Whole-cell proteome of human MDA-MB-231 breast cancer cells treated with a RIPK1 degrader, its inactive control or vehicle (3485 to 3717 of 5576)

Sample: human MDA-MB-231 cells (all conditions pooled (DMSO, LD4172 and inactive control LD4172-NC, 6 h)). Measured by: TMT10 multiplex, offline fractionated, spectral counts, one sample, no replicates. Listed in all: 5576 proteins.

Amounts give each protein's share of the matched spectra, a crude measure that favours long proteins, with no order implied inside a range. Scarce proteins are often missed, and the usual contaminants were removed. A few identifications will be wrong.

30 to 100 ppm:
gene	description
ABCB7	Iron-sulfur clusters transporter ABCB7, mitochondrial
ABRAXAS2	BRISC complex subunit Abraxas 2
ABTB2	Ankyrin repeat and BTB/POZ domain-containing protein 2
ACBD5	Acyl-CoA-binding domain-containing protein 5
ADAM17	Disintegrin and metalloproteinase domain-containing protein 17
ADIRF	Adipogenesis regulatory factor
ADPGK	ADP-dependent glucokinase
AGGF1	Angiogenic factor with G patch and FHA domains 1
AGPAT1	1-acyl-sn-glycerol-3-phosphate acyltransferase alpha
AGTRAP	Type-1 angiotensin II receptor-associated protein
AIDA	Axin interactor, dorsalization-associated protein
ANAPC16	Anaphase-promoting complex subunit 16
ANKRD52	Serine/threonine-protein phosphatase 6 regulatory ankyrin repeat subunit C
ARK2N	Protein ARK2N
ARL6IP4	ADP-ribosylation factor-like protein 6-interacting protein 4
ARMC8	Armadillo repeat-containing protein 8
ASAP3	Arf-GAP with SH3 domain, ANK repeat and PH domain-containing protein 3
ATAD1	Outer mitochondrial transmembrane helix translocase
ATF7IP	Activating transcription factor 7-interacting protein 1
ATP11C	Phospholipid-transporting ATPase IG
ATP6AP1	V-type proton ATPase subunit S1
ATP6V0A1	V-type proton ATPase 116 kDa subunit a 1
BACH1	Transcription regulator protein BACH1
BARGIN	Bargin
BCL9L	B-cell CLL/lymphoma 9-like protein
BEND3	BEN domain-containing protein 3
BICD1	Protein bicaudal D homolog 1
BLOC1S5	Biogenesis of lysosome-related organelles complex 1 subunit 5
C2CD5	C2 domain-containing protein 5
CACTIN	Splicing factor Cactin
CACUL1	CDK2-associated and cullin domain-containing protein 1
CAMK1D	Calcium/calmodulin-dependent protein kinase type 1D
CAMSAP2	Calmodulin-regulated spectrin-associated protein 2
CCDC127	Coiled-coil domain-containing protein 127
CCDC25	Coiled-coil domain-containing protein 25
CCDC97	Coiled-coil domain-containing protein 97
CCM2	Cerebral cavernous malformations 2 protein
CD47	Leukocyte surface antigen CD47
CDC6	Cell division control protein 6 homolog
CDCA3	Cell division cycle-associated protein 3
CDK16	Cyclin-dependent kinase 16
CEP78	Centrosomal protein of 78 kDa
CHTF18	Chromosome transmission fidelity protein 18 homolog
CKS1B	Cyclin-dependent kinases regulatory subunit 1
CLCC1	Chloride channel CLIC-like protein 1
CNPY3	Protein canopy homolog 3
CNPY4	Protein canopy homolog 4
COG2	Conserved oligomeric Golgi complex subunit 2
COPS6	COP9 signalosome complex subunit 6
COPS7B	COP9 signalosome complex subunit 7b
CORO2A	Coronin-2A
CSNK2B	Casein kinase II subunit beta
CTNNBL1	Beta-catenin-like protein 1
CWF19L1	CWF19-like protein 1
CYP20A1	Cytochrome P450 20A1
DAB2IP	Disabled homolog 2-interacting protein
DAD1	Dolichyl-diphosphooligosaccharide--protein glycosyltransferase subunit DAD1
DAZAP1	DAZ-associated protein 1
DEF8	Differentially expressed in FDCP 8 homolog
DENND2B	DENN domain-containing protein 2B
DHCR24	Delta(24)-sterol reductase
DHX32	Putative pre-mRNA-splicing factor ATP-dependent RNA helicase DHX32
DHX36	ATP-dependent DNA/RNA helicase DHX36
DMXL2	DmX-like protein 2
DOCK6	Dedicator of cytokinesis protein 6
DPCD	Protein DPCD
DYRK1A	Dual specificity tyrosine-phosphorylation-regulated kinase 1A
EIF4EBP2	Eukaryotic translation initiation factor 4E-binding protein 2
ELOB	Elongin-B
ELP6	Elongator complex protein 6
EMG1	Ribosomal RNA small subunit methyltransferase NEP1
EPC2	Enhancer of polycomb homolog 2
ESAM	Endothelial cell-selective adhesion molecule
EXOSC8	Exosome complex component RRP43
FAM76A	Protein FAM76A
FBXL18	F-box/LRR-repeat protein 18
FBXO11	F-box only protein 11
FHIP1B	FHF complex subunit HOOK-interacting protein 1B
FIP1L1	Pre-mRNA 3'-end-processing factor FIP1
FLCN	Folliculin
FOXP4	Forkhead box protein P4
FOXRED1	FAD-dependent oxidoreductase domain-containing protein 1
FRMD5	FERM domain-containing protein 5
GCDH	Glutaryl-CoA dehydrogenase, mitochondrial
GNPNAT1	Glucosamine 6-phosphate N-acetyltransferase
GORASP2	Golgi reassembly-stacking protein 2
GPN3	GPN-loop GTPase 3
GRB10	Growth factor receptor-bound protein 10
HDAC2	Histone deacetylase 2
HMGN5	High mobility group nucleosome-binding domain-containing protein 5
HOOK2	Protein Hook homolog 2
HYCC1	Hyccin
IFRD2	Interferon-related developmental regulator 2
IL1RAP	Interleukin-1 receptor accessory protein
IST1	IST1 homolog
IWS1	Protein IWS1 homolog
JMY	Junction-mediating and -regulatory protein
KATNB1	Katanin p80 WD40 repeat-containing subunit B1
KCTD12	BTB/POZ domain-containing protein KCTD12
KCTD9	BTB/POZ domain-containing protein KCTD9
KIAA1143	Uncharacterized protein KIAA1143
KIRREL1	Kin of IRRE-like protein 1
KMT2B	Histone-lysine N-methyltransferase 2B
KMT2D	Histone-lysine N-methyltransferase 2D
KRR1	KRR1 small subunit processome component homolog
LANCL1	Glutathione S-transferase LANCL1
LCLAT1	Lysocardiolipin acyltransferase 1
LIMS1	LIM and senescent cell antigen-like-containing domain protein 1
LMBRD2	G-protein coupled receptor-associated protein LMBRD2
LMF2	Lipase maturation factor 2
LMTK2	Serine/threonine-protein kinase LMTK2
LOXL4	Lysyl oxidase homolog 4
LPIN1	Phosphatidate phosphatase LPIN1
LRIF1	Ligand-dependent nuclear receptor-interacting factor 1
LRP10	Low-density lipoprotein receptor-related protein 10
LXN	Latexin
LYPLAL1	Lysophospholipase-like protein 1
LZTR1	Leucine-zipper-like transcriptional regulator 1
LZTS2	Leucine zipper putative tumor suppressor 2
MAST2	Microtubule-associated serine/threonine-protein kinase 2
MAVS	Mitochondrial antiviral-signaling protein
MBOAT2	Membrane-bound glycerophospholipid O-acyltransferase 2
METTL16	RNA N(6)-adenosine-methyltransferase METTL16
METTL3	N(6)-adenosine-methyltransferase catalytic subunit METTL3
MFSD4B	Sodium-dependent glucose transporter 1
MICU1	Calcium uptake protein 1, mitochondrial
MINDY3	Ubiquitin carboxyl-terminal hydrolase MINDY-3
MRPL13	Large ribosomal subunit protein uL13m
MRPL21	Large ribosomal subunit protein bL21m
MRPL23	Large ribosomal subunit protein uL23m
MTARC2	Mitochondrial amidoxime reducing component 2
MTERF3	Transcription termination factor 3, mitochondrial
MYADM	Myeloid-associated differentiation marker
NAA16	N-alpha-acetyltransferase 16, NatA auxiliary subunit
NAPRT	Nicotinate phosphoribosyltransferase
NAXE	NAD(P)H-hydrate epimerase
NBEAL1	Neurobeachin-like protein 1
NDC1	Nucleoporin NDC1
NFATC2	Nuclear factor of activated T-cells, cytoplasmic 2
NFXL1	NF-X1-type zinc finger protein NFXL1
NHS	Actin remodeling regulator NHS
NIN	Ninein
NOC3L	Nucleolar complex protein 3 homolog
NSD3	Histone-lysine N-methyltransferase NSD3
NT5DC1	5'-nucleotidase domain-containing protein 1
NUBPL	Iron-sulfur cluster transfer protein NUBPL
NUP35	Nucleoporin NUP35
OBI1	ORC ubiquitin ligase 1
OCLN	Occludin
ORC1	Origin recognition complex subunit 1
ORC2	Origin recognition complex subunit 2
PAFAH1B2	Platelet-activating factor acetylhydrolase IB subunit alpha2
PARD6B	Partitioning defective 6 homolog beta
PATJ	InaD-like protein
PAWR	PRKC apoptosis WT1 regulator protein
PDLIM2	PDZ and LIM domain protein 2
PEA15	Astrocytic phosphoprotein PEA-15
PFDN5	Prefoldin subunit 5
PHKB	Phosphorylase b kinase regulatory subunit beta
PIK3R2	Phosphatidylinositol 3-kinase regulatory subunit beta
PLD3	5'-3' exonuclease PLD3
PPHLN1	Periphilin-1
PPP1R8	Nuclear inhibitor of protein phosphatase 1
PPP2R5E	Serine/threonine-protein phosphatase 2A 56 kDa regulatory subunit epsilon isoform
PRMT3	Protein arginine N-methyltransferase 3
PRPF38A	Pre-mRNA-splicing factor 38A
PRPF38B	Pre-mRNA-splicing factor 38B
PSMG2	Proteasome assembly chaperone 2
PSPH	Phosphoserine phosphatase
PWP2	Periodic tryptophan protein 2 homolog
RAB24	Ras-related protein Rab-24
RAB32	Ras-related protein Rab-32
RALGAPB	Ral GTPase-activating protein subunit beta
RDH13	Retinol dehydrogenase 13
RGL2	Ral guanine nucleotide dissociation stimulator-like 2
RILPL1	RILP-like protein 1
RNF123	E3 ubiquitin-protein ligase RNF123
RNF25	E3 ubiquitin-protein ligase RNF25
RP9	Retinitis pigmentosa 9 protein
RPS26	Small ribosomal subunit protein eS26
RPUSD2	Pseudouridylate synthase RPUSD2
S100A10	Protein S100-A10
SCARB1	Scavenger receptor class B member 1
SDE2	Splicing regulator SDE2
SEC61B	Protein transport protein Sec61 subunit beta
SELENOK	Selenoprotein K
SH3PXD2A	SH3 and PX domain-containing protein 2A
SLC30A9	Proton-coupled zinc antiporter SLC30A9, mitochondrial
SNRPE	Small nuclear ribonucleoprotein E
SNX17	Sorting nexin-17
SPATS2	Spermatogenesis-associated serine-rich protein 2
SPRYD7	SPRY domain-containing protein 7
SRRM1	Serine/arginine repetitive matrix protein 1
STX3	Syntaxin-3
TAPT1	Transmembrane anterior posterior transformation protein 1 homolog
TBCEL	Tubulin-specific chaperone cofactor E-like protein
TEP1	Telomerase protein component 1
TERF2	Telomeric repeat-binding factor 2
TGFB2	Transforming growth factor beta-2 proprotein
THNSL1	Threonine synthase-like 1
THOC5	THO complex subunit 5
THSD4	Thrombospondin type-1 domain-containing protein 4
TICAM1	TIR domain-containing adapter molecule 1
TMED10	Transmembrane emp24 domain-containing protein 10
TMEM201	Transmembrane protein 201
TMEM209	Transmembrane protein 209
TMEM214	Transmembrane protein 214
TNIP2	TNFAIP3-interacting protein 2
TOMM20	Mitochondrial import receptor subunit TOM20 homolog
TPRN	Taperin
TRAPPC3	Trafficking protein particle complex subunit 3
TRAPPC5	Trafficking protein particle complex subunit 5
TRIM26	Tripartite motif-containing protein 26
TRMT2A	tRNA (uracil-5-)-methyltransferase homolog A
TRPM4	Transient receptor potential cation channel subfamily M member 4
TRUB1	Pseudouridylate synthase TRUB1
TSG101	Tumor susceptibility gene 101 protein
TTC13	Tetratricopeptide repeat protein 13
TXNDC17	Thioredoxin domain-containing protein 17
UBASH3B	Ubiquitin-associated and SH3 domain-containing protein B
UBE2Z	Ubiquitin-conjugating enzyme E2 Z
UPRT	Uracil phosphoribosyltransferase homolog
VAMP8	Vesicle-associated membrane protein 8
VARS2	Valine--tRNA ligase, mitochondrial
VPS39	Vam6/Vps39-like protein
VRK1	Serine/threonine-protein kinase VRK1
VWA8	von Willebrand factor A domain-containing protein 8
WDR20	WD repeat-containing protein 20
YIPF3	Protein YIPF3
ZNF292	Zinc finger protein 292
ZNF462	Zinc finger protein 462
ZNRF2	E3 ubiquitin-protein ligase ZNRF2
ZSCAN18	Zinc finger and SCAN domain-containing protein 18